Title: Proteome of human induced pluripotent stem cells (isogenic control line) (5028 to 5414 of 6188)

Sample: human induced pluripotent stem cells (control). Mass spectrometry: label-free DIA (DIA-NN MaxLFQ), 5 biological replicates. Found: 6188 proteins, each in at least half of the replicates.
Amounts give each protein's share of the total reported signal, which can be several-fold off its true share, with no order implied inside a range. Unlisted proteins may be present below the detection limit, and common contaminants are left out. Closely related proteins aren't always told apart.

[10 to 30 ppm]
  AAR2, Protein AAR2 homolog [Q9Y312]
  ABCB8, Mitochondrial potassium channel ATP-binding subunit [Q9NUT2]
  ABHD6, Monoacylglycerol lipase ABHD6 [Q9BV23]
  ABRAXAS1, BRCA1-A complex subunit Abraxas 1 [Q6UWZ7]
  ABT1, Activator of basal transcription 1 [Q9ULW3]
  ACADS, Short-chain specific acyl-CoA dehydrogenase, mitochondrial [P16219]
  ACOT2, Acyl-coenzyme A thioesterase 2, mitochondrial [P49753]
  ACOX3, Peroxisomal acyl-coenzyme A oxidase 3 [O15254]
  ACTR8, Actin-related protein 8 [Q9H981]
  ADAM22, Disintegrin and metalloproteinase domain-containing protein 22 [Q9P0K1]
  ADAM9, Disintegrin and metalloproteinase domain-containing protein 9 [Q13443]
  ADAMTS7, A disintegrin and metalloproteinase with thrombospondin motifs 7 [Q9UKP4]
  AIFM2, Ferroptosis suppressor protein 1 [Q9BRQ8]
  AK6, Adenylate kinase isoenzyme 6 [Q9Y3D8]
  ALS2, Alsin [Q96Q42]
  AMDHD2, N-acetylglucosamine-6-phosphate deacetylase [Q9Y303]
  ANGEL1, Protein angel homolog 1 [Q9UNK9]
  AP4M1, AP-4 complex subunit mu-1 [O00189]
  APC, Adenomatous polyposis coli protein [P25054]
  APOBEC3C, DNA dC->dU-editing enzyme APOBEC-3C [Q9NRW3]
  ARAP3, Arf-GAP with Rho-GAP domain, ANK repeat and PH domain-containing protein 3 [Q8WWN8]
  ARFGEF3, Brefeldin A-inhibited guanine nucleotide-exchange protein 3 [Q5TH69]
  ARHGAP12, Rho GTPase-activating protein 12 [Q8IWW6]
  ARHGEF11, Rho guanine nucleotide exchange factor 11 [O15085]
  ARHGEF18, Rho guanine nucleotide exchange factor 18 [Q6ZSZ5]
  ARHGEF5, Rho guanine nucleotide exchange factor 5 [Q12774]
  ARL6IP4, ADP-ribosylation factor-like protein 6-interacting protein 4 [Q66PJ3]
  ARSK, Arylsulfatase K [Q6UWY0]
  ASAP3, Arf-GAP with SH3 domain, ANK repeat and PH domain-containing protein 3 [Q8TDY4]
  ASPSCR1, Tether containing UBX domain for GLUT4 [Q9BZE9]
  ATE1, Arginyl-tRNA--protein transferase 1 [O95260]
  ATF7, Cyclic AMP-dependent transcription factor ATF-7 [P17544]
  ATG5, Autophagy protein 5 [Q9H1Y0]
  ATP5MJ, ATP synthase F(0) complex subunit j, mitochondrial [P56378]
  ATP9B, Probable phospholipid-transporting ATPase IIB [O43861]
  ATXN3, Ataxin-3 [P54252]
  B3GALT5, Beta-1,3-galactosyltransferase 5 [Q9Y2C3]
  BAD, Bcl2-associated agonist of cell death [Q92934]
  BCL2L13, Bcl-2-like protein 13 [Q9BXK5]
  BLTP3B, Bridge-like lipid transfer protein family member 3B [A0JNW5]
  BORCS5, BLOC-1-related complex subunit 5 [Q969J3]
  BRD2, Bromodomain-containing protein 2 [P25440]
  C2CD2, C2 domain-containing protein 2 [Q9Y426]
  C2CD5, C2 domain-containing protein 5 [Q86YS7]
  CBX2, Chromobox protein homolog 2 [Q14781]
  CCDC134, Coiled-coil domain-containing protein 134 [Q9H6E4]
  CCDC22, Coiled-coil domain-containing protein 22 [O60826]
  CCDC50, Coiled-coil domain-containing protein 50 [Q8IVM0]
  CCN2, CCN family member 2 [P29279]
  CD99, CD99 antigen [P14209]
  CDC37L1, Hsp90 co-chaperone Cdc37-like 1 [Q7L3B6]
  CDCP1, CUB domain-containing protein 1 [Q9H5V8]
  CDK17, Cyclin-dependent kinase 17 [Q00537]
  CENPB, Major centromere autoantigen B [P07199]
  CENPH, Centromere protein H [Q9H3R5]
  CEP170B, Centrosomal protein of 170 kDa protein B [Q9Y4F5]
  CFAP20, Cilia- and flagella-associated protein 20 [Q9Y6A4]
  CGGBP1, CGG triplet repeat-binding protein 1 [Q9UFW8]
  CHD7, Chromodomain-helicase-DNA-binding protein 7 [Q9P2D1]
  CHRAC1, Chromatin accessibility complex protein 1 [Q9NRG0]
  CHSY1, Chondroitin sulfate synthase 1 [Q86X52]
  CIC, Protein capicua homolog [Q96RK0]
  CKAP2, Cytoskeleton-associated protein 2 [Q8WWK9]
  CLSTN1, Calsyntenin-1 [O94985]
  CMIP, C-Maf-inducing protein [Q8IY22]
  CNNM2, Metal transporter CNNM2 [Q9H8M5]
  CNTRL, Centriolin [Q7Z7A1]
  CORO7, Coronin-7 [P57737]
  COX15, Heme A synthase COX15 [Q7KZN9]
  CPPED1, Serine/threonine-protein phosphatase CPPED1 [Q9BRF8]
  CRISPLD1, Cysteine-rich secretory protein LCCL domain-containing 1 [Q9H336]
  CRK, Adapter molecule crk [P46108]
  CRYBG1, Beta/gamma crystallin domain-containing protein 1 [Q9Y4K1]
  CSNK1G1, Casein kinase I isoform gamma-1 [Q9HCP0]
  DCBLD1, Discoidin, CUB and LCCL domain-containing protein 1 [Q8N8Z6]
  DCP2, m7GpppN-mRNA hydrolase [Q8IU60]
  DDHD2, Triacylglycerol hydrolase DDHD2 [O94830]
  DDX12P/DDX11, Putative ATP-dependent DNA helicase DDX12 [Q92771]
  DENND4C, DENN domain-containing protein 4C [Q5VZ89]
  DHX34, Probable ATP-dependent RNA helicase DHX34 [Q14147]
  DHX8, ATP-dependent RNA helicase DHX8 [Q14562]
  DMXL1, DmX-like protein 1 [Q9Y485]
  DNA2, DNA replication ATP-dependent helicase/nuclease DNA2 [P51530]
  DNAJB14, DnaJ homolog subfamily B member 14 [Q8TBM8]
  DNAJC17, DnaJ homolog subfamily C member 17 [Q9NVM6]
  DPH2, 2-(3-amino-3-carboxypropyl)histidine synthase subunit 2 [Q9BQC3]
  DTX3, Probable E3 ubiquitin-protein ligase DTX3 [Q8N9I9]
  DUS2, tRNA-dihydrouridine(20) synthase [NAD(P)+]-like [Q9NX74]
  DYNC2H1, Cytoplasmic dynein 2 heavy chain 1 [Q8NCM8]
  EDEM3, ER degradation-enhancing alpha-mannosidase-like protein 3 [Q9BZQ6]
  EDRF1, Erythroid differentiation-related factor 1 [Q3B7T1]
  EFNB1, Ephrin-B1 [P98172]
  EGFL7, Epidermal growth factor-like protein 7 [Q9UHF1]
  EIF2D, Eukaryotic translation initiation factor 2D [P41214]
  EMC9, ER membrane protein complex subunit 9 [Q9Y3B6]
  ENTPD4, Ectonucleoside triphosphate diphosphohydrolase 4 [Q9Y227]
  EPS15, Epidermal growth factor receptor substrate 15 [P42566]
  EPS8L2, Epidermal growth factor receptor kinase substrate 8-like protein 2 [Q9H6S3]
  ESS2, Splicing factor ESS-2 homolog [Q96DF8]
  EXT1, Exostosin-1 [Q16394]
  FAIM, Fas apoptotic inhibitory molecule 1 [Q9NVQ4]
  FAM114A1, Protein NOXP20 [Q8IWE2]
  FAM118B, Protein FAM118B [Q9BPY3]
  FAM124A, Protein FAM124A [Q86V42]
  FAM76B, Protein FAM76B [Q5HYJ3]
  FARP2, FERM, ARHGEF and pleckstrin domain-containing protein 2 [O94887]
  FASTKD3, FAST kinase domain-containing protein 3, mitochondrial [Q14CZ7]
  FBN3, Fibrillin-3 [Q75N90]
  FBXO21, F-box only protein 21 [O94952]
  FBXO30, F-box only protein 30 [Q8TB52]
  FEM1B, Protein fem-1 homolog B [Q9UK73]
  FHIP2A, FHF complex subunit HOOK interacting protein 2A [Q5W0V3]
  FLCN, Folliculin [Q8NFG4]
  FMC1, Protein FMC1 homolog [Q96HJ9]
  FNBP1, Formin-binding protein 1 [Q96RU3]
  FOXP4, Forkhead box protein P4 [Q8IVH2]
  GALNS, N-acetylgalactosamine-6-sulfatase [P34059]
  GATAD1, GATA zinc finger domain-containing protein 1 [Q8WUU5]
  GID8, Glucose-induced degradation protein 8 homolog [Q9NWU2]
  GINS1, DNA replication complex GINS protein PSF1 [Q14691]
  GJC1, Gap junction gamma-1 protein [P36383]
  GLT8D2, Glycosyltransferase 8 domain-containing protein 2 [Q9H1C3]
  GMEB2, Glucocorticoid modulatory element-binding protein 2 [Q9UKD1]
  GSKIP, GSK3B-interacting protein [Q9P0R6]
  GSS, Glutathione synthetase [P48637]
  GTF2E2, Transcription initiation factor IIE subunit beta [P29084]
  GTSE1, G2 and S phase-expressed protein 1 [Q9NYZ3]
  HECTD3, E3 ubiquitin-protein ligase HECTD3 [Q5T447]
  HELZ, Probable helicase with zinc finger domain [P42694]
  HERC1, Probable E3 ubiquitin-protein ligase HERC1 [Q15751]
  HLA-B, HLA class I histocompatibility antigen, B alpha chain [P01889]
  HMCES, Abasic site processing protein HMCES [Q96FZ2]
  HMGN2, Non-histone chromosomal protein HMG-17 [P05204]
  HSCB, Iron-sulfur cluster co-chaperone protein HscB [Q8IWL3]
  HVCN1, Voltage-gated hydrogen channel 1 [Q96D96]
  INAVA, Innate immunity activator protein [Q3KP66]
  INPP5F, Phosphatidylinositide phosphatase SAC2 [Q9Y2H2]
  INTS8, Integrator complex subunit 8 [Q75QN2]
  IRF2BP2, Interferon regulatory factor 2-binding protein 2 [Q7Z5L9]
  JADE3, Protein Jade-3 [Q92613]
  KANK2, KN motif and ankyrin repeat domain-containing protein 2 [Q63ZY3]
  KANSL3, KAT8 regulatory NSL complex subunit 3 [Q9P2N6]
  KDM3A, Lysine-specific demethylase 3A [Q9Y4C1]
  KDM4B, Lysine-specific demethylase 4B [O94953]
  KIF15, Kinesin-like protein KIF15 [Q9NS87]
  KIF18B, Kinesin-like protein KIF18B [Q86Y91]
  KIF23, Kinesin-like protein KIF23 [Q02241]
  KIF5A, Kinesin heavy chain isoform 5A [Q12840]
  KMT2A, Histone-lysine N-methyltransferase 2A [Q03164]
  KPNA1, Importin subunit alpha-5 [P52294]
  KRIT1, Krev interaction trapped protein 1 [O00522]
  LAMC3, Laminin subunit gamma-3 [Q9Y6N6]
  LANCL1, Glutathione S-transferase LANCL1 [O43813]
  LARGE2, Xylosyl- and glucuronyltransferase LARGE2 [Q8N3Y3]
  LARP1B, La-related protein 1B [Q659C4]
  LMO7, LIM domain only protein 7 [Q8WWI1]
  LONP2, Lon protease homolog 2, peroxisomal [Q86WA8]
  LRP6, Low-density lipoprotein receptor-related protein 6 [O75581]
  LRSAM1, E3 ubiquitin-protein ligase LRSAM1 [Q6UWE0]
  LZTR1, Leucine-zipper-like transcriptional regulator 1 [Q8N653]
  MACO1, Macoilin [Q8N5G2]
  MAP3K7, Mitogen-activated protein kinase kinase kinase 7 [O43318]
  MAP4K3, Mitogen-activated protein kinase kinase kinase kinase 3 [Q8IVH8]
  MAP4K5, Mitogen-activated protein kinase kinase kinase kinase 5 [Q9Y4K4]
  MAP7D3, MAP7 domain-containing protein 3 [Q8IWC1]
  MARCHF6, E3 ubiquitin-protein ligase MARCHF6 [O60337]
  MASTL, Serine/threonine-protein kinase greatwall [Q96GX5]
  MBLAC2, Acyl-coenzyme A thioesterase MBLAC2 [Q68D91]
  MED12, Mediator of RNA polymerase II transcription subunit 12 [Q93074]
  MEGF8, Multiple epidermal growth factor-like domains protein 8 [Q7Z7M0]
  METTL9, Protein-L-histidine N-pros-methyltransferase [Q9H1A3]
  MEX3B, RNA-binding protein MEX3B [Q6ZN04]
  MFSD5, Molybdate-anion transporter [Q6N075]
  MGAT4B, Alpha-1,3-mannosyl-glycoprotein 4-beta-N-acetylglucosaminyltransferase B [Q9UQ53]
  MICAL2, [F-actin]-monooxygenase MICAL2 [O94851]
  MMADHC, Cobalamin trafficking protein CblD [Q9H3L0]
  MOCS1, Molybdenum cofactor biosynthesis protein 1 [Q9NZB8]
  MOCS3, Adenylyltransferase and sulfurtransferase MOCS3 [O95396]
  MORC3, MORC family CW-type zinc finger protein 3 [Q14149]
  MTFR1, Mitochondrial fission regulator 1 [Q15390]
  MTIF3, Translation initiation factor IF-3, mitochondrial [Q9H2K0]
  MTMR6, Phosphatidylinositol-3,5-bisphosphate 3-phosphatase MTMR6 [Q9Y217]
  MTMR9, Myotubularin-related protein 9 [Q96QG7]
  MTX3, Metaxin-3 [Q5HYI7]
  MUTYH, Adenine DNA glycosylase [Q9UIF7]
  MVK, Mevalonate kinase [Q03426]
  MYO10, Unconventional myosin-X [Q9HD67]
  MYO5A, Unconventional myosin-Va [Q9Y4I1]
  NAA16, N-alpha-acetyltransferase 16, NatA auxiliary subunit [Q6N069]
  NAV2, Neuron navigator 2 [Q8IVL1]
  NCOA5, Nuclear receptor coactivator 5 [Q9HCD5]
  NDOR1, NADPH-dependent diflavin oxidoreductase 1 [Q9UHB4]
  NEDD1, Protein NEDD1 [Q8NHV4]
  NELFCD, Negative elongation factor C/D [Q8IXH7]
  NFATC2IP, NFATC2-interacting protein [Q8NCF5]
  NFRKB, Nuclear factor related to kappa-B-binding protein [Q6P4R8]
  NOL10, Nucleolar protein 10 [Q9BSC4]
  NRK, Nik-related protein kinase [Q7Z2Y5]
  NSMCE3, Non-structural maintenance of chromosomes element 3 homolog [Q96MG7]
  NT5C3B, 7-methylguanosine phosphate-specific 5'-nucleotidase [Q969T7]
  NUF2, Kinetochore protein Nuf2 [Q9BZD4]
  OARD1, ADP-ribose glycohydrolase OARD1 [Q9Y530]
  OSTF1, Osteoclast-stimulating factor 1 [Q92882]
  P4HTM, Transmembrane prolyl 4-hydroxylase [Q9NXG6]
  PARL, Presenilin-associated rhomboid-like protein, mitochondrial [Q9H300]
  PARP2, Poly [ADP-ribose] polymerase 2 [Q9UGN5]
  PARVA, Alpha-parvin [Q9NVD7]
  PASK, PAS domain-containing serine/threonine-protein kinase [Q96RG2]
  PCDH18, Protocadherin-18 [Q9HCL0]
  PCLAF, PCNA-associated factor [Q15004]
  PDE4DIP, Myomegalin [Q5VU43]
  PDPK1, 3-phosphoinositide-dependent protein kinase 1 [O15530]
  PEAK1, Inactive tyrosine-protein kinase PEAK1 [Q9H792]
  PEX5, Peroxisomal targeting signal 1 receptor [P50542]
  PFKFB2, 6-phosphofructo-2-kinase/fructose-2,6-bisphosphatase 2 [O60825]
  PHF13, PHD finger protein 13 [Q86YI8]
  PHIP, PH-interacting protein [Q8WWQ0]
  PI4K2B, Phosphatidylinositol 4-kinase type 2-beta [Q8TCG2]
  PI4KB, Phosphatidylinositol 4-kinase beta [Q9UBF8]
  PIAS2, E3 SUMO-protein ligase PIAS2 [O75928]
  PIBF1, Progesterone-induced-blocking factor 1 [Q8WXW3]
  PKNOX1, Homeobox protein PKNOX1 [P55347]
  PLEKHA7, Pleckstrin homology domain-containing family A member 7 [Q6IQ23]
  PLXDC2, Plexin domain-containing protein 2 [Q6UX71]
  PLXND1, Plexin-D1 [Q9Y4D7]
  PMVK, Phosphomevalonate kinase [Q15126]
  PNKD, Probable thioesterase PNKD [Q8N490]
  PNMA1, Paraneoplastic antigen Ma1 [Q8ND90]
  POLD3, DNA polymerase delta subunit 3 [Q15054]
  POLR3D, DNA-directed RNA polymerase III subunit RPC4 [P05423]
  POMGNT1, Protein O-linked-mannose beta-1,2-N-acetylglucosaminyltransferase 1 [Q8WZA1]
  PPIP5K2, Inositol hexakisphosphate and diphosphoinositol-pentakisphosphate kinase 2 [O43314]
  PPM1F, Protein phosphatase 1F [P49593]
  PPM1H, Protein phosphatase 1H [Q9ULR3]
  PPP1R12C, Protein phosphatase 1 regulatory subunit 12C [Q9BZL4]
  PPP1R13L, RelA-associated inhibitor [Q8WUF5]
  PPP1R2, Protein phosphatase inhibitor 2 [P41236]
  PPP3R1, Calcineurin subunit B type 1 [P63098]
  PRKCZ, Protein kinase C zeta type [Q05513]
  PRMT7, Protein arginine N-methyltransferase 7 [Q9NVM4]
  PRSS8, Prostasin [Q16651]
  PSMG3, Proteasome assembly chaperone 3 [Q9BT73]
  PTPN6, Tyrosine-protein phosphatase non-receptor type 6 [P29350]
  PTPRJ, Receptor-type tyrosine-protein phosphatase eta [Q12913]
  PWP2, Periodic tryptophan protein 2 homolog [Q15269]
  PXYLP1, 2-phosphoxylose phosphatase 1 [Q8TE99]
  R3HDM1, R3H domain-containing protein 1 [Q15032]
  RAB20, Ras-related protein Rab-20 [Q9NX57]
  RAB4B, Ras-related protein Rab-4B [P61018]
  RABGGTA, Geranylgeranyl transferase type-2 subunit alpha [Q92696]
  RALGPS2, Ras-specific guanine nucleotide-releasing factor RalGPS2 [Q86X27]
  RAP1GDS1, Rap1 GTPase-GDP dissociation stimulator 1 [P52306]
  RAP2C, Ras-related protein Rap-2c [Q9Y3L5]
  RBM19, Probable RNA-binding protein 19 [Q9Y4C8]
  RBM45, RNA-binding protein 45 [Q8IUH3]
  RBMS1, RNA-binding motif, single-stranded-interacting protein 1 [P29558]
  RCHY1, RING finger and CHY zinc finger domain-containing protein 1 [Q96PM5]
  RCOR3, REST corepressor 3 [Q9P2K3]
  RECQL4, ATP-dependent DNA helicase Q4 [O94761]
  REPIN1, DNA-binding protein REPIN1 [Q9BWE0]
  RHBDD1, Rhomboid-related protein 4 [Q8TEB9]
  RHBDF2, Inactive rhomboid protein 2 [Q6PJF5]
  RING1, E3 ubiquitin-protein ligase RING1 [Q06587]
  RIOK1, Serine/threonine-protein kinase RIO1 [Q9BRS2]
  RIPK1, Receptor-interacting serine/threonine-protein kinase 1 [Q13546]
  RNASEH2B, Ribonuclease H2 subunit B [Q5TBB1]
  RNF113A, E3 ubiquitin-protein ligase RNF113A [O15541]
  RNF145, RING finger protein 145 [Q96MT1]
  RNF181, E3 ubiquitin-protein ligase RNF181 [Q9P0P0]
  RNF31, E3 ubiquitin-protein ligase RNF31 [Q96EP0]
  RNF34, E3 ubiquitin-protein ligase RNF34 [Q969K3]
  RPRD1A, Regulation of nuclear pre-mRNA domain-containing protein 1A [Q96P16]
  RRM2B, Ribonucleoside-diphosphate reductase subunit M2 B [Q7LG56]
  RSRC2, Arginine/serine-rich coiled-coil protein 2 [Q7L4I2]
  RTL8C, Retrotransposon Gag-like protein 8C [A6ZKI3]
  RYBP, RING1 and YY1-binding protein [Q8N488]
  SBF2, Myotubularin-related protein 13 [Q86WG5]
  SCML2, Sex comb on midleg-like protein 2 [Q9UQR0]
  SERPINB1, Leukocyte elastase inhibitor [P30740]
  SF3B4, Splicing factor 3B subunit 4 [Q15427]
  SGMS1, Phosphatidylcholine:ceramide cholinephosphotransferase 1 [Q86VZ5]
  SGPP1, Sphingosine-1-phosphate phosphatase 1 [Q9BX95]
  SH3D19, SH3 domain-containing protein 19 [Q5HYK7]
  SHKBP1, SH3KBP1-binding protein 1 [Q8TBC3]
  SHMT1, Serine hydroxymethyltransferase, cytosolic [P34896]
  SHTN1, Shootin-1 [A0MZ66]
  SIK3, Serine/threonine-protein kinase SIK3 [Q9Y2K2]
  SIN3B, Paired amphipathic helix protein Sin3b [O75182]
  SIPA1L3, Signal-induced proliferation-associated 1-like protein 3 [O60292]
  SLC16A10, Monocarboxylate transporter 10 [Q8TF71]
  SLC16A7, Monocarboxylate transporter 2 [O60669]
  SLC25A12, Electrogenic aspartate/glutamate antiporter SLC25A12, mitochondrial [O75746]
  SLC25A21, Mitochondrial 2-oxodicarboxylate carrier [Q9BQT8]
  SLC7A8, Large neutral amino acids transporter small subunit 2 [Q9UHI5]
  SMAD1, Mothers against decapentaplegic homolog 1 [Q15797]
  SMG6, Telomerase-binding protein EST1A [Q86US8]
  SMIM20, Small integral membrane protein 20 [Q8N5G0]
  SNF8, Vacuolar-sorting protein SNF8 [Q96H20]
  SNX4, Sorting nexin-4 [O95219]
  SNX8, Sorting nexin-8 [Q9Y5X2]
  SOX13, Transcription factor SOX-13 [Q9UN79]
  SPC25, Kinetochore protein Spc25 [Q9HBM1]
  SPDL1, Protein Spindly [Q96EA4]
  SPRYD7, SPRY domain-containing protein 7 [Q5W111]
  ST7, Suppressor of tumorigenicity 7 protein [Q9NRC1]
  STAMBP, STAM-binding protein [O95630]
  SUN1, SUN domain-containing protein 1 [O94901]
  SYF2, Pre-mRNA-splicing factor SYF2 [O95926]
  TAB2, TGF-beta-activated kinase 1 and MAP3K7-binding protein 2 [Q9NYJ8]
  TAF10, Transcription initiation factor TFIID subunit 10 [Q12962]
  TAF5L, TAF5-like RNA polymerase II p300/CBP-associated factor-associated factor 65 kDa subunit 5L [O75529]
  TAF6, Transcription initiation factor TFIID subunit 6 [P49848]
  TAF9, Transcription initiation factor TFIID subunit 9 [Q16594]
  TAP1, Antigen peptide transporter 1 [Q03518]
  TASOR, Protein TASOR [Q9UK61]
  TBC1D1, TBC1 domain family member 1 [Q86TI0]
  TBC1D24, TBC1 domain family member 24 [Q9ULP9]
  TCF3, Transcription factor E2-alpha [P15923]
  TCIRG1, V-type proton ATPase 116 kDa subunit a 3 [Q13488]
  TFDP1, Transcription factor Dp-1 [Q14186]
  TIPRL, TIP41-like protein [O75663]
  TJP3, Tight junction protein ZO-3 [O95049]
  TLE5, TLE family member 5 [Q08117]
  TMEFF1, Tomoregulin-1 [Q8IYR6]
  TMEM131, Transmembrane protein 131 [Q92545]
  TMEM68, DGAT1/2-independent enzyme synthesizing storage lipids [Q96MH6]
  TNIP2, TNFAIP3-interacting protein 2 [Q8NFZ5]
  TNPO2, Transportin-2 [O14787]
  TNRC6B, Trinucleotide repeat-containing gene 6B protein [Q9UPQ9]
  TOMM40L, Mitochondrial import receptor subunit TOM40B [Q969M1]
  TPRG1L, Tumor protein p63-regulated gene 1-like protein [Q5T0D9]
  TPRKB, EKC/KEOPS complex subunit TPRKB [Q9Y3C4]
  TRAF4, TNF receptor-associated factor 4 [Q9BUZ4]
  TRAF6, TNF receptor-associated factor 6 [Q9Y4K3]
  TRAPPC10, Trafficking protein particle complex subunit 10 [P48553]
  TRIM2, Tripartite motif-containing protein 2 [Q9C040]
  TRIM27, Zinc finger protein RFP [P14373]
  TRIO, Triple functional domain protein [O75962]
  TRMT2A, tRNA (uracil-5-)-methyltransferase homolog A [Q8IZ69]
  TSC1, Hamartin [Q92574]
  TSC2, Tuberin [P49815]
  TSR2, Pre-rRNA-processing protein TSR2 homolog [Q969E8]
  TTC13, Tetratricopeptide repeat protein 13 [Q8NBP0]
  TUBGCP3, Gamma-tubulin complex component 3 [Q96CW5]
  TUSC2, Tumor suppressor candidate 2 [O75896]
  TUT7, Terminal uridylyltransferase 7 [Q5VYS8]
  TVP23B, Golgi apparatus membrane protein TVP23 homolog B [Q9NYZ1]
  TXN2, Thioredoxin, mitochondrial [Q99757]
  UBL7, Ubiquitin-like protein 7 [Q96S82]
  USP32, Ubiquitin carboxyl-terminal hydrolase 32 [Q8NFA0]
  USP54, Ubiquitin carboxyl-terminal hydrolase 54 [Q70EL1]
  UXT, Protein UXT [Q9UBK9]
  VAMP2, Vesicle-associated membrane protein 2 [P63027]
  VGLL4, Transcription cofactor vestigial-like protein 4 [Q14135]
  VIL1, Villin-1 [P09327]
  VPS13B, Intermembrane lipid transfer protein VPS13B [Q7Z7G8]
  WDR59, GATOR2 complex protein WDR59 [Q6PJI9]
  WDR73, Integrator complex assembly factor WDR73 [Q6P4I2]
  WNK1, Serine/threonine-protein kinase WNK1 [Q9H4A3]
  XRN1, 5'-3' exoribonuclease 1 [Q8IZH2]
  ZBTB24, Zinc finger and BTB domain-containing protein 24 [O43167]
  ZDHHC18, Palmitoyltransferase ZDHHC18 [Q9NUE0]
  ZFC3H1, Zinc finger C3H1 domain-containing protein [O60293]
  ZFP64, Zinc finger protein 64 [Q9NTW7]
  ZFYVE9, Zinc finger FYVE domain-containing protein 9 [O95405]
  ZHX2, Zinc fingers and homeoboxes protein 2 [Q9Y6X8]
  ZKSCAN8, Zinc finger protein with KRAB and SCAN domains 8 [Q15776]
  ZMYND8, MYND-type zinc finger-containing chromatin reader ZMYND8 [Q9ULU4]
  ZNF189, Zinc finger protein 189 [O75820]
  ZNF195, Zinc finger protein 195 [O14628]
  ZNF225, Zinc finger protein 225 [Q9UK10]
  ZNF260, Zinc finger protein 260 [Q3ZCT1]
  ZNF316, Zinc finger protein 316 [A6NFI3]
  ZNF331, Zinc finger protein 331 [Q9NQX6]
  ZNF398, Zinc finger protein 398 [Q8TD17]
  ZNF451, E3 SUMO-protein ligase ZNF451 [Q9Y4E5]
  ZNF544, Zinc finger protein 544 [Q6NX49]
  ZNF609, Zinc finger protein 609 [O15014]
  ZNF644, Zinc finger protein 644 [Q9H582]
  ZNF667, Zinc finger protein 667 [Q5HYK9]
  ZNF696, Zinc finger protein 696 [Q9H7X3]
  ZNF7, Zinc finger protein 7 [P17097]
  ZNF724, Zinc finger protein 724 [A8MTY0]
  ZNF93, Zinc finger protein 93 [P35789]
  ZNRD2, Protein ZNRD2 [O60232]
  ZSCAN2, Zinc finger and SCAN domain-containing protein 2 [Q7Z7L9]
  ZZZ3, ZZ-type zinc finger-containing protein 3 [Q8IYH5]